Title: Acot12 (Acetyl-coenzyme A thioesterase), Rattus norvegicus

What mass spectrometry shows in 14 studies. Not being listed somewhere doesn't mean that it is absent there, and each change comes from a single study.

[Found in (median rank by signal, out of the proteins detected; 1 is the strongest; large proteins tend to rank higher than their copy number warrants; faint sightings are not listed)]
  liver; no. 1100 of 3300 (13 studies, middle half 980 to 1300)
  kidney; no. 3800 of 7600 (2 studies, 3400 to 4200)

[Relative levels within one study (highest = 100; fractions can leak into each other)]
  liver 100, kidney 9

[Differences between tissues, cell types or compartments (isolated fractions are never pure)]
  Rattus norvegicus; brain vs liver: quantified only in liver (n=3)
  Rattus norvegicus; kidney vs liver: quantified only in liver (n=3)
  Rattus norvegicus; liver vs brain: quantified only in liver (n=8, technical repeats)
  Rattus norvegicus; testis vs liver: quantified only in liver (n=3)